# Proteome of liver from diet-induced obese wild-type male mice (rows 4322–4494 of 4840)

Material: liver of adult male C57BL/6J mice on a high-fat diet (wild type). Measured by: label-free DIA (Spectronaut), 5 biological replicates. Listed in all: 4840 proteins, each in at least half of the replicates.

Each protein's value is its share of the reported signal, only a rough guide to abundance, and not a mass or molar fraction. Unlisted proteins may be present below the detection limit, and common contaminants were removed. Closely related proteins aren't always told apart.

| rank | gene | accession | protein name | amount (ppm) | found in |
| --- | --- | --- | --- | --- | --- |
| 4322 | Arhgef10l | A2AWP8 | Rho guanine nucleotide exchange factor 10-like protein | 5.6 | 3/5 |
| 4323 | Ankle2 | Q6P1H6 | Ankyrin repeat and LEM domain-containing protein 2 | 5.6 | 4/5 |
| 4324 | Nol11 | Q8BJW5 | Nucleolar protein 11 | 5.6 | 3/5 |
| 4325 | Bltp1 | A2AAE1 | Bridge-like lipid transfer protein family member 1 | 5.6 | 3/5 |
| 4326 | Ap4b1 | Q9WV76 | AP-4 complex subunit beta-1 | 5.6 | 5/5 |
| 4327 | Tnr | Q8BYI9 | Tenascin-R | 5.6 | 3/5 |
| 4328 | Arid1b | E9Q4N7 | AT-rich interactive domain-containing protein 1B | 5.6 | 3/5 |
| 4329 | Vrk3 | Q8K3G5 | Serine/threonine-protein kinase VRK3 | 5.6 | 3/5 |
| 4330 | Lcmt1 | A2RTH5 | Isoform of A0A0U1RNF2, Leucine carboxyl methyltransferase 1 | 5.6 | 3/5 |
| 4331 | Plekha7 | Q3UIL6 | Pleckstrin homology domain-containing family A member 7 | 5.5 | 4/5 |
| 4332 | Ebna1bp2 | Q9D903 | Probable rRNA-processing protein EBP2 | 5.5 | 4/5 |
| 4333 | Ip6k1 | Q6PD10 | Inositol hexakisphosphate kinase 1 | 5.5 | 3/5 |
| 4334 | Jtb | O88824 | Protein JTB | 5.5 | 4/5 |
| 4335 | Kif1a | A0A087WQE8 | Isoform of P33173, Kinesin-like protein KIF1A | 5.5 | 4/5 |
| 4336 | Map7d1 | A2AJI0 | MAP7 domain-containing protein 1 | 5.5 | 5/5 |
| 4337 | Ifih1 | Q8R5F7 | Interferon-induced helicase C domain-containing protein 1 | 5.5 | 4/5 |
| 4338 | Strip1 | Q8C079 | Striatin-interacting protein 1 | 5.5 | 4/5 |
| 4339 | Lemd2 | Q6DVA0 | LEM domain-containing protein 2 | 5.5 | 3/5 |
| 4340 | Cops7a | Q9CZ04 | COP9 signalosome complex subunit 7a | 5.5 | 5/5 |
| 4341 | Uvssa | Q9D479 | UV-stimulated scaffold protein A | 5.5 | 3/5 |
| 4342 | Spen | A2ADB0 | Isoform of Q62504, Msx2-interacting protein | 5.5 | 3/5 |
| 4343 | Cnot10 | Q8BH15 | CCR4-NOT transcription complex subunit 10 | 5.5 | 5/5 |
| 4344 | Actl6a | Q9Z2N8 | Actin-like protein 6A | 5.5 | 4/5 |
| 4345 | Als2cl | A0A0R4J1X4 | Isoform of Q60I26, VPS9 domain-containing protein | 5.5 | 3/5 |
| 4346 | Actl6b | Q99MR0 | Actin-like protein 6B | 5.5 | 3/5 |
| 4347 | Smpd1 | Q04519 | Sphingomyelin phosphodiesterase | 5.4 | 3/5 |
| 4348 | Prxl2c | Q9D1A0 | Peroxiredoxin-like 2C | 5.4 | 4/5 |
| 4349 | Map1s | Q8C052 | Microtubule-associated protein 1S | 5.4 | 3/5 |
| 4350 | Ndufaf3 | Q9JKL4 | NADH dehydrogenase [ubiquinone] 1 alpha subcomplex assembly factor 3 | 5.4 | 3/5 |
| 4351 | Prpf18 | Q8BM39 | Pre-mRNA-splicing factor 18 | 5.4 | 3/5 |
| 4352 | Plod3 | Q9R0E1 | Multifunctional procollagen lysine hydroxylase and glycosyltransferase LH3 | 5.4 | 3/5 |
| 4353 | Farp1 | F8VPU2 | FERM, ARHGEF and pleckstrin domain-containing protein 1 | 5.4 | 5/5 |
| 4354 | Tor3a | Q9ER38 | Torsin-3A | 5.4 | 3/5 |
| 4355 | Ythdf2 | Q91YT7 | YTH domain-containing family protein 2 | 5.4 | 4/5 |
| 4356 | Ing3 | Q8VEK6 | Inhibitor of growth protein 3 | 5.4 | 4/5 |
| 4357 | Gnl3l | Q6PGG6 | Guanine nucleotide-binding protein-like 3-like protein | 5.4 | 3/5 |
| 4358 | Olfm1 | O88998 | Noelin | 5.4 | 3/5 |
| 4359 | Cdk13 | Q69ZA1 | Cyclin-dependent kinase 13 | 5.4 | 4/5 |
| 4360 | Prpsap2 | Q8R574 | Phosphoribosyl pyrophosphate synthase-associated protein 2 | 5.4 | 3/5 |
| 4361 | Gtpbp10 | Q8K013 | GTP-binding protein 10 | 5.4 | 3/5 |
| 4362 | Trim32 | Q8CH72 | E3 ubiquitin-protein ligase TRIM32 | 5.4 | 3/5 |
| 4363 | Taok1 | Q5F2E8 | Serine/threonine-protein kinase TAO1 | 5.3 | 3/5 |
| 4364 | Coa6 | Q8BGD8 | Cytochrome c oxidase assembly factor 6 homolog | 5.3 | 4/5 |
| 4365 | Slc23a1 | Q9Z2J0 | Solute carrier family 23 member 1 | 5.3 | 4/5 |
| 4366 | Sh3bp2 | Q06649 | SH3 domain-binding protein 2 | 5.3 | 5/5 |
| 4367 | Sdf4 | Q61112 | 45 kDa calcium-binding protein | 5.3 | 5/5 |
| 4368 | Med23 | Q80YQ2 | Mediator of RNA polymerase II transcription subunit 23 | 5.3 | 4/5 |
| 4369 | Ube2k | P61087 | Ubiquitin-conjugating enzyme E2 K | 5.3 | 3/5 |
| 4370 | Gimap8 | Q75N62 | GTPase IMAP family member 8 | 5.3 | 4/5 |
| 4371 | Usp30 | Q3UN04 | Ubiquitin carboxyl-terminal hydrolase 30 | 5.3 | 4/5 |
| 4372 | Nol6 | Q8R5K4 | Nucleolar protein 6 | 5.3 | 3/5 |
| 4373 | Nrp1 | P97333 | Neuropilin-1 | 5.3 | 4/5 |
| 4374 | Igkv1-110 | A0A0B4J1I0 | Ig-like domain-containing protein | 5.2 | 3/5 |
| 4375 | Naa16 | Q9DBB4 | N-alpha-acetyltransferase 16, NatA auxiliary subunit | 5.2 | 5/5 |
| 4376 | Strn4 | P58404 | Striatin-4 | 5.2 | 5/5 |
| 4377 | C5 | P06684 | Complement C5 | 5.2 | 5/5 |
| 4378 | F11 | Q91Y47 | Coagulation factor XI | 5.2 | 3/5 |
| 4379 | Ncbp1 | Q3UYV9 | Nuclear cap-binding protein subunit 1 | 5.2 | 4/5 |
| 4380 | Msrb3 | Q8BU85 | Methionine-R-sulfoxide reductase B3, mitochondrial | 5.2 | 5/5 |
| 4381 | Sin3a | Q60520 | Paired amphipathic helix protein Sin3a | 5.1 | 5/5 |
| 4382 | Znf219 | Q6IQX8 | Zinc finger protein 219 | 5.1 | 3/5 |
| 4383 | Lipt2 | Q9D009 | Octanoyl-[acyl-carrier-protein]:protein N-octanoyltransferase LIPT2, mitochondrial | 5.1 | 3/5 |
| 4384 | Irak1 | Q62406 | Interleukin-1 receptor-associated kinase 1 | 5.1 | 3/5 |
| 4385 | Nelfb | Q8C4Y3 | Negative elongation factor B | 5.1 | 3/5 |
| 4386 | Stx5 | Q8K1E0 | Syntaxin-5 | 5.1 | 5/5 |
| 4387 | Chchd4 | Q8VEA4 | Mitochondrial intermembrane space import and assembly protein 40 | 5.1 | 5/5 |
| 4388 | Tnpo3 | Q6P2B1 | Transportin-3 | 5.1 | 4/5 |
| 4389 | Chn2 | Q3V2R3 | Isoform of Q80XD1, Chimaerin | 5.1 | 3/5 |
| 4390 | Yod1 | Q8CB27 | Ubiquitin thioesterase OTU1 | 5.1 | 3/5 |
| 4391 | Irf6 | P97431 | Interferon regulatory factor 6 | 5.1 | 5/5 |
| 4392 | Pgm2 | Q7TSV4 | Phosphopentomutase | 5.1 | 5/5 |
| 4393 | Dennd4a | E9Q8V6 | DENN/MADD domain-containing 4A | 5 | 5/5 |
| 4394 | Habp2 | Q8K0D2 | Factor VII-activating protease | 5 | 4/5 |
| 4395 | Dnajc28 | Q8VCE1 | DnaJ homolog subfamily C member 28 | 5 | 4/5 |
| 4396 | Mt2 | P02798 | Metallothionein-2 | 5 | 3/5 |
| 4397 | Cyp2u1 | Q9CX98 | Cytochrome P450 2U1 | 5 | 4/5 |
| 4398 | Pip4p2 | Q9CZX7 | Type 2 phosphatidylinositol 4,5-bisphosphate 4-phosphatase | 5 | 3/5 |
| 4399 | Fhl2 | O70433 | Four and a half LIM domains protein 2 | 5 | 3/5 |
| 4400 | Mad1l1 | Q9WTX8 | Mitotic spindle assembly checkpoint protein MAD1 | 5 | 3/5 |
| 4401 | Nck2 | O55033 | Cytoplasmic protein NCK2 | 5 | 3/5 |
| 4402 | Morc3 | F7BJB9 | MORC family CW-type zinc finger protein 3 | 4.9 | 4/5 |
| 4403 | Hycc2 | Q8C729 | Hyccin 2 | 4.9 | 3/5 |
| 4404 | U2af1l4 | Q8BGJ9 | Splicing factor U2AF 26 kDa subunit | 4.9 | 5/5 |
| 4405 | Pank4 | Q80YV4 | 4'-phosphopantetheine phosphatase | 4.9 | 3/5 |
| 4406 | Zcchc8 | Q9CYA6 | Zinc finger CCHC domain-containing protein 8 | 4.9 | 4/5 |
| 4407 | Mapk8 | Q91Y86 | Mitogen-activated protein kinase 8 | 4.9 | 3/5 |
| 4408 | Focad | A2AKG8 | Focadhesin | 4.9 | 3/5 |
| 4409 | Thy1 | P01831 | Thy-1 membrane glycoprotein | 4.9 | 4/5 |
| 4410 | Pbdc1 | Q9D0B6 | Protein PBDC1 | 4.9 | 3/5 |
| 4411 | Arfgap3 | Q9D8S3 | ADP-ribosylation factor GTPase-activating protein 3 | 4.9 | 3/5 |
| 4412 | Spg11 | Q3UHA3 | Spatacsin | 4.9 | 3/5 |
| 4413 | Map3k5 | O35099 | Mitogen-activated protein kinase kinase kinase 5 | 4.9 | 3/5 |
| 4414 | Hexim1 | Q8R409 | Protein HEXIM1 | 4.9 | 5/5 |
| 4415 | Slc33a1 | Q99J27 | Acetyl-coenzyme A transporter 1 | 4.9 | 4/5 |
| 4416 | Tab2 | Q99K90 | TGF-beta-activated kinase 1 and MAP3K7-binding protein 2 | 4.9 | 3/5 |
| 4417 | Sfswap | Q3USH5 | Splicing factor, suppressor of white-apricot homolog | 4.9 | 4/5 |
| 4418 | Capn7 | Q9R1S8 | Calpain-7 | 4.9 | 4/5 |
| 4419 | Mcmbp | Q8R3C0 | Mini-chromosome maintenance complex-binding protein | 4.8 | 4/5 |
| 4420 | Cpne2 | P59108 | Copine-2 | 4.8 | 3/5 |
| 4421 | Dock7 | Q8R1A4 | Dedicator of cytokinesis protein 7 | 4.8 | 3/5 |
| 4422 | Timm50 | Q9D880 | Mitochondrial import inner membrane translocase subunit TIM50 | 4.8 | 3/5 |
| 4423 | Commd2 | Q8BXC6 | COMM domain-containing protein 2 | 4.8 | 3/5 |
| 4424 | Nt5c3b | Q3UFY7 | 7-methylguanosine phosphate-specific 5'-nucleotidase | 4.8 | 5/5 |
| 4425 | Asap2 | Q7SIG6 | Arf-GAP with SH3 domain, ANK repeat and PH domain-containing protein 2 | 4.8 | 5/5 |
| 4426 | Dip2c | B2RQ71 | Isoform of E9PWR4, DMAP_binding domain-containing protein | 4.8 | 3/5 |
| 4427 | Ccm2 | Q8K2Y9 | Cerebral cavernous malformations protein 2 homolog | 4.8 | 3/5 |
| 4428 | Ssu72 | Q9CY97 | RNA polymerase II subunit A C-terminal domain phosphatase SSU72 | 4.8 | 3/5 |
| 4429 | Ppp1r13b | Q62415 | Apoptosis-stimulating of p53 protein 1 | 4.8 | 3/5 |
| 4430 | Tmem53 | Q9D0Z3 | Transmembrane protein 53 | 4.8 | 3/5 |
| 4431 | Coro2b | Q8BH44 | Coronin-2B | 4.8 | 3/5 |
| 4432 | Tigar | Q8BZA9 | Fructose-2,6-bisphosphatase TIGAR | 4.7 | 4/5 |
| 4433 | Rgl3 | Q3UYI5 | Ral guanine nucleotide dissociation stimulator-like 3 | 4.7 | 4/5 |
| 4434 | Ghdc | Q99J23 | GH3 domain-containing protein | 4.7 | 3/5 |
| 4435 | Dpp9 | Q8BVG4 | Dipeptidyl peptidase 9 | 4.7 | 5/5 |
| 4436 | Heca | Q3V1N5 | Headcase domain-containing protein | 4.7 | 3/5 |
| 4437 | Bcs1l | Q9CZP5 | Mitochondrial chaperone BCS1 | 4.7 | 3/5 |
| 4438 | Nt5c2 | Q3V1L4 | Cytosolic purine 5'-nucleotidase | 4.7 | 3/5 |
| 4439 | Ubp1 | Q811S7 | Upstream-binding protein 1 | 4.7 | 3/5 |
| 4440 | Gm20498 | E9PVN6 | Isoform of Q9D6K5, Cytochrome c oxidase assembly protein COX16 homolog, mitochondrial | 4.7 | 5/5 |
| 4441 | Anxa8 | O35640 | Annexin A8 | 4.7 | 3/5 |
| 4442 | Reps1 | O54916 | RalBP1-associated Eps domain-containing protein 1 | 4.7 | 4/5 |
| 4443 | Adar | Q99MU3 | Double-stranded RNA-specific adenosine deaminase | 4.7 | 3/5 |
| 4444 | Uimc1 | Q5U5Q9 | BRCA1-A complex subunit RAP80 | 4.7 | 4/5 |
| 4445 | Rabgap1l | A6H6A9 | Rab GTPase-activating protein 1-like | 4.7 | 5/5 |
| 4446 | Sdsl | Q8R238 | Serine dehydratase-like | 4.7 | 3/5 |
| 4447 | Rdh14 | Q9ERI6 | Retinol dehydrogenase 14 | 4.7 | 3/5 |
| 4448 | Ehbp1 | Q69ZW3 | EH domain-binding protein 1 | 4.7 | 5/5 |
| 4449 | Fzd2 | Q9JIP6 | Frizzled-2 | 4.6 | 3/5 |
| 4450 | N4bp2l1 | Q3V2Q8 | NEDD4-binding protein 2-like 1 | 4.6 | 3/5 |
| 4451 | Ccdc28a | Q3UFK1 | Isoform of Q8CEI3, Coiled-coil domain-containing 28A | 4.6 | 5/5 |
| 4452 | Poglut1 | Q8BYB9 | Protein O-glucosyltransferase 1 | 4.6 | 5/5 |
| 4453 | Bloc1s1 | O55102 | Biogenesis of lysosome-related organelles complex 1 subunit 1 | 4.6 | 3/5 |
| 4454 | Pigt | Q8BXQ2 | GPI-anchor transamidase component PIGT | 4.6 | 3/5 |
| 4455 | Rrp1b | Q91YK2 | Ribosomal RNA processing protein 1 homolog B | 4.6 | 4/5 |
| 4456 | Itgal | P24063 | Integrin alpha-L | 4.6 | 3/5 |
| 4457 | Kidins220 | A0A1Y7VME9 | Isoform of E9Q9B7, ANK_REP_REGION domain-containing protein | 4.6 | 3/5 |
| 4458 | Rapgef6 | A0A5F8MPT3 | Isoform of Q5NCJ1, Rap guanine nucleotide exchange factor (GEF) 6 | 4.6 | 4/5 |
| 4459 | Lmcd1 | Q8VEE1 | LIM and cysteine-rich domains protein 1 | 4.6 | 3/5 |
| 4460 | Pnkd | Q69ZP3 | Probable thioesterase PNKD | 4.6 | 3/5 |
| 4461 | Surf1 | P09925 | Surfeit locus protein 1 | 4.6 | 3/5 |
| 4462 | Nop9 | Q8BMC4 | Nucleolar protein 9 | 4.5 | 3/5 |
| 4463 | Setd2 | E9Q5F9 | Histone-lysine N-methyltransferase SETD2 | 4.5 | 4/5 |
| 4464 | Znf512 | Q69Z99 | Zinc finger protein 512 | 4.5 | 5/5 |
| 4465 | Kdm3b | Q6ZPY7 | Lysine-specific demethylase 3B | 4.5 | 5/5 |
| 4466 | Fmr1 | P35922 | Fragile X messenger ribonucleoprotein 1 | 4.5 | 5/5 |
| 4467 | Gucy2g | Q6TL19 | Guanylate cyclase 2G | 4.5 | 3/5 |
| 4468 | Sparc | P07214 | SPARC | 4.5 | 4/5 |
| 4469 | Zc3h4 | E9Q8K8 | Isoform of Q6ZPZ3, Zinc finger CCCH domain-containing protein 4 | 4.5 | 5/5 |
| 4470 | Ppil2 | Q9D787 | RING-type E3 ubiquitin-protein ligase PPIL2 | 4.5 | 5/5 |
| 4471 | Stub1 | Q9WUD1 | E3 ubiquitin-protein ligase CHIP | 4.5 | 3/5 |
| 4472 | Crocc | Q8CJ40 | Rootletin | 4.5 | 4/5 |
| 4473 | Max | P28574 | Protein max | 4.5 | 4/5 |
| 4474 | Pelp1 | Q9DBD5 | Proline-, glutamic acid- and leucine-rich protein 1 | 4.5 | 3/5 |
| 4475 | Gga2 | Q6P5E6 | ADP-ribosylation factor-binding protein GGA2 | 4.5 | 3/5 |
| 4476 | Dnajc1 | Q61712 | DnaJ homolog subfamily C member 1 | 4.5 | 3/5 |
| 4477 | Mcts1 | Q9DB27 | Malignant T-cell-amplified sequence 1 | 4.5 | 5/5 |
| 4478 | Vps13a | Q5H8C4 | Intermembrane lipid transfer protein VPS13A | 4.5 | 3/5 |
| 4479 | Tp53bp1 | P70399 | TP53-binding protein 1 | 4.4 | 4/5 |
| 4480 | Triap1 | Q9D8Z2 | TP53-regulated inhibitor of apoptosis 1 | 4.4 | 4/5 |
| 4481 | Ncoa2 | Q61026 | Nuclear receptor coactivator 2 | 4.4 | 4/5 |
| 4482 | Syf2 | Q9D198 | Pre-mRNA-splicing factor SYF2 | 4.4 | 4/5 |
| 4483 | Rxra | P28700 | Retinoic acid receptor RXR-alpha | 4.4 | 4/5 |
| 4484 | Trim33 | Q99PP7 | E3 ubiquitin-protein ligase TRIM33 | 4.4 | 3/5 |
| 4485 | Ubr5 | Q80TP3 | E3 ubiquitin-protein ligase UBR5 | 4.4 | 3/5 |
| 4486 | Fam91a1 | Q3UVG3 | Protein FAM91A1 | 4.4 | 3/5 |
| 4487 | Txnrd3 | Q99MD6 | Thioredoxin reductase 3 | 4.4 | 3/5 |
| 4488 | 8030462N17Rik | Q0VAW6 | Isoform of Q8BH50, RNF111_N domain-containing protein | 4.4 | 3/5 |
| 4489 | Rap2c | Q8BU31 | Ras-related protein Rap-2c | 4.4 | 3/5 |
| 4490 | Coq8b | Q566J8 | Atypical kinase COQ8B, mitochondrial | 4.4 | 3/5 |
| 4491 | Parp4 | E9PYK3 | Protein mono-ADP-ribosyltransferase PARP4 | 4.4 | 3/5 |
| 4492 | Pde4dip | E9Q1A0 | Isoform of Q80YT7, Olduvai domain-containing protein | 4.4 | 5/5 |
| 4493 | Trappc4 | Q9ES56 | Trafficking protein particle complex subunit 4 | 4.3 | 3/5 |
| 4494 | Tap1 | P21958 | Antigen peptide transporter 1 | 4.3 | 4/5 |